fat-3 Delta(6)-fatty-acid desaturase fat-3, Caenorhabditis elegans

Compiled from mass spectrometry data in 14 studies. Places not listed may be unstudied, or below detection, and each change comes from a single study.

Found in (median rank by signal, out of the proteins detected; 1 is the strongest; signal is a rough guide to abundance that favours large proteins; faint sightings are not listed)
  young adult [rank 1200 of 5400 (1 study)]
  intestine [rank 840 of 2100 (1 study)]
  whole animal [rank 2300 of 5500 (2 studies, 2200 to 2500)]
  L4 larva [rank 2700 of 6000 (1 study)]
  whole organism [rank 2500 of 4500 (1 study)]
  whole body [rank 2800 of 5200 (4 studies, 2100 to 3300)]
  larva [rank 2200 of 3300 (1 study)]

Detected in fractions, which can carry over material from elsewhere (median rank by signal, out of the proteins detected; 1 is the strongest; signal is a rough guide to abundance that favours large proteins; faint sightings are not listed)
  L4 larva, mitochondria [rank 1200 of 5900 (1 study)]

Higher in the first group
  whole daf-2(e1370) mutant Caenorhabditis elegans larvae; L3 larvae (exiting dauer) vs dauer larvae: quantified only in L3 larva (n=3)
  young adult Caenorhabditis elegans worms; vhl-1(ok161) mutant vs wild type: quantified only in vhl-1 mutant (n=3)

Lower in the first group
  whole L1 larvae of Caenorhabditis elegans (wild type N2); UV-B (60 mJ/cm2, 6 h) vs mock treatment: 20-fold (n=5)
  whole L1 larvae of Caenorhabditis elegans lin-52(n771) mutants; UV-B (60 mJ/cm2, 6 h) vs mock treatment: 23-fold (n=5)
  insoluble protein aggregates from Caenorhabditis elegans; day 6 vs day 0, wild type: quantified only in wt D0 (n=3)
  1-day-old adult Caenorhabditis elegans wild-type worms; cisplatin (300 ug/ml, 6 h) vs untreated: 2.7-fold (n=4)
  1-day-old adult Caenorhabditis elegans sek-1 mutant worms; cisplatin (300 ug/ml, 6 h) vs untreated, in sek-1 mutants: 3.4-fold (n=4)

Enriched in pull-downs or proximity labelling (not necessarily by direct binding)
  streptavidin pull-downs of biotinylated proteins from whole L4/young adult Caenorhabditis elegans MP3 strain; SUTU-7::TurboID pull-down vs SEC-61.B TurboID control: 9.2-fold (n=3)

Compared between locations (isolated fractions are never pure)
  Caenorhabditis elegans; gonad vs intestine, single-worm tissue: quantified only in intestine, 1 worm (n=6)
  Caenorhabditis elegans; gonad vs intestine: quantified only in intestine (n=3)